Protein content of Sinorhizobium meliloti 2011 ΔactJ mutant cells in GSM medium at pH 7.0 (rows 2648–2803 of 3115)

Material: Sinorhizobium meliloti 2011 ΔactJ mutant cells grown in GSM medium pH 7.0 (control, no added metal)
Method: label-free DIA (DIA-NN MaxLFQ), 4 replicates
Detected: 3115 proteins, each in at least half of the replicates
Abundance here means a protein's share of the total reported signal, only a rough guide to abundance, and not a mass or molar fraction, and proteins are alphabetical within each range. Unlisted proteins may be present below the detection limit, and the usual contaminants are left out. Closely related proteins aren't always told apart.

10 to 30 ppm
Gene,Name
dinF,Probable multidrug resistance protein NorM
fbpB,"ABC-type Fe3+ transport system, permease component"
glcD,Probable glycolate oxidase subunit
lpxB,Lipid-A-disaccharide synthase
moaA,"GTP 3',8-cyclase"
rpoH2,RNA polymerase sigma factor
SMa0085,Dehydrogenase
SMa0168,Ribosomal RNA adenine methylase transferase N-terminal domain-containing protein
SMa0945,Transmembrane protein
SMa0985,"Transcriptional regulator, LysR family"
SMa1131,Metallo-beta-lactamase superfamily protein
SMa1480,"Transcriptional regulator, LysR family"
SMa1960,HTH hxlR-type domain-containing protein
SMa1976,Epimerase/aldolase
SMa2037,Oxidoreductase
SMa5007,Possible transcriptional regulator
SMc00003,Chaperone protein
SMc00062,SH3b domain-containing protein
SMc00259,PPC domain-containing protein
SMc00341,Uncharacterized protein
SMc00379,NAD(P)H dehydrogenase
SMc00677,Aminotransferase
SMc01038,Coenzyme Q-binding protein COQ10 START domain-containing protein
SMc01122,VOC domain-containing protein
SMc01813,Endonuclease/exonuclease/phosphatase domain-containing protein
SMc01980,Sugar import ATP-binding protein
SMc02069,SMC-Scp complex subunit ScpB
SMc02150,Nitronate monooxygenase domain-containing protein
SMc03154,CYTH domain-containing protein
SMc03968,Oxidoreductase
SMc04271,PhzF family phenazine biosynthesis protein
SMc04347,2Fe-2S ferredoxin-type domain-containing protein
SM_b20062,Type II toxin-antitoxin system ParD family antitoxin
SM_b20147,Alcohol dehydrogenase
SM_b20211,Transcriptional regulator protein
SM_b20483,Probable transcriptional regulator
SM_b20619,Probable transcriptional regulator
SM_b20685,DNA ligase (ATP)
SM_b20901,Transcriptional regulator protein
SM_b20981,C4-dicarboxylate transporter periplasmic solute-binding protein
SM_b21101,Conserved hypothetical membrane-anchored protein
SM_b21140,"Transcriptional regulator, IclR family"
SM_b21198,"ABC transporter, permease"
SM_b21210,Two-component response regulator protein
SM_b21353,"ABC transporter, periplasmic solute-binding protein"
SM_b21374,Fructokinase
SM_b22025,Plasmid pSymB
thrC2,Threonine synthase

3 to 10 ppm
Gene,Description
asfA,Oxidoreductase
bacA,Bacteroid development protein BacA
cgmA,"Putative cyclic beta-1,2-glucan modification protein"
corA1,Magnesium transport protein CorA
cutC,PF03932 family protein CutC
cyaF3,Probable adenylate/guanylate cyclase
cyaK,Adenylate cyclase protein
cysP2,"ABC-type sulfate transport system, periplasmic component"
dinB1,DNA polymerase IV 1
exoD,Protein ExoD
exoX,Exopolysaccharide production repressor protein
fdhE,Protein FdhE homolog
flgG,Flagellar basal-body rod protein FlgG
ftsW,Cell wall polymerase
hpcH,"2,4-dihydroxyhept-2-ene-1,7-dioic acid aldolase"
kpsF1,Arabinose-5-phosphate isomerase
lacR,LacR
lrp2,"Probable leucine-responsive transcriptional regulator, AsnC family"
merA1,Mercuric reductase
mtgA,Biosynthetic peptidoglycan transglycosylase
parA,Probable chromosome partitioning protein ParA
R02474,Uncharacterized protein R02474
RA0787,Probable 5-dehydro-4-deoxyglucarate dehydratase
RB0873,UPF0194 membrane protein RB0873
rpmJ,Large ribosomal subunit protein bL36
rpoE5,RNA polymerase sigma factor
rppH,RNA pyrophosphohydrolase
SMa0166,Uncharacterized protein
SMa0223,"Transcriptional regulator, TetR family"
SMa0281,Mercuric resistance operon regulatory protein
SMa0320,Short chain alcohol dehydrogenase-related dehydrogenase
SMa0462,Heme peroxidase
SMa0707,Dihydrodipicolinate synthase family protein
SMa0750,"Transcriptional regulator, LysR family"
SMa1354,Isomerase
SMa1461,Mandelate racemase/muconate lactonizing enzyme family protein
SMa1550,Response regulator
SMa1585,Uncharacterized protein
SMa1867,"Transcriptional regulator, AsnC/Lrp family"
SMa1993,Hydrolase
SMc00084,Uncharacterized protein
SMc00088,Transmembrane protein
SMc00275,Transcription regulator
SMc00338,Lectin-like protein BA14k
SMc00460,DUF1513 domain-containing protein
SMc00688,UPF0033 domain-containing protein
SMc00693,Type II toxin-antitoxin system ParD family antitoxin
SMc00715,Hypothetical transmembrane protein
SMc00730,Hypothetical transmembrane protein
SMc00955,Alpha/beta fold hydrolase
SMc00966,Acetyl-CoA C-acetyltransferase
SMc00986,DUF1217 domain-containing protein
SMc01147,Heme chaperone HemW
SMc01437,Acetyltransferase
SMc01583,Glucose/Sorbosone dehydrogenase domain-containing protein
SMc01647,Probable ABC transporter
SMc01648,Probable acyl esterase
SMc01824,N-acetyltransferase domain-containing protein
SMc01976,Trans-sulfuration enzyme family protein
SMc02156,Major antigenic peptide PEB
SMc02237,ATP-dependent helicase
SMc02354,N-formylglutamate amidohydrolase
SMc02441,DUF1178 family protein
SMc02518,"Glycerol-3-phosphate and glycerol ABC transporter, ATP-binding component"
SMc02687,Isocitrate lyase/phosphoenolpyruvate mutase family protein
SMc02888,Transcription regulator
SMc02900,DUF1127 domain-containing protein
SMc02983,"Ornithine, DAP, or arginine decarboxylase"
SMc03123,Transcriptional regulator
SMc03177,DNA ligase (ATP)
SMc03185,NADPH dehydrogenase quinone reductase transmembrane protein
SMc03246,Phage-related integrase
SMc03285,Hypothetical lipopotein protein
SMc03975,Transcription regulator LysR family
SMc04115,Pilus formation protein N-terminal domain-containing protein
SMc04179,Transmembrane protein
SMc04344,Hypothetical signal peptide protein
SMc04440,Lectin-like protein BA14k
smeIM,DNA methyltransferase CcrM
SM_b20042,HTH DNA binding domain-containing protein
SM_b20055,Transcriptional regulator protein
SM_b20069,Probable Na+/aminoacid symporter
SM_b20073,3-oxoacyl-[acyl-carrier-protein] reductase
SM_b20116,"Amylo-alpha-1,6-glucosidase"
SM_b20165,Uncharacterized protein
SM_b20276,Transcriptional regulator protein
SM_b20368,Efflux transporter
SM_b20380,Polyamine-transporting ATPase
SM_b20453,Gluconolactonase protein
SM_b20596,Uncharacterized protein
SM_b20708,Methylated-DNA--protein-cysteine methyltransferase
SM_b20753,Acyl-CoA dehydrogenase
SM_b21005,YdhG-like domain-containing protein
SM_b21015,"Enzyme, similar to oxidoreductases protein"
SM_b21152,"ABC transporter, ATP-binding protein"
SM_b21161,Microcystinase C
SM_b21348,2-deoxy-D-gluconate 3-dehydrogenase protein
SM_b21355,Oxidoreductase
SM_b22020,DUF899 domain-containing protein
sufA,FeS assembly scaffold
surf1,SURF1-like protein
tag,Probable DNA-3-methyladenine glycosylase I
thuR,ThuR transcriptional repressor
ubiA,4-hydroxybenzoate octaprenyltransferase
ureF,Urease accessory protein UreF
uvrD2,DNA 3'-5' helicase
xdhB2,Probable xanthine dehydrogenase protein
znuC,Zinc import ATP-binding protein ZnuC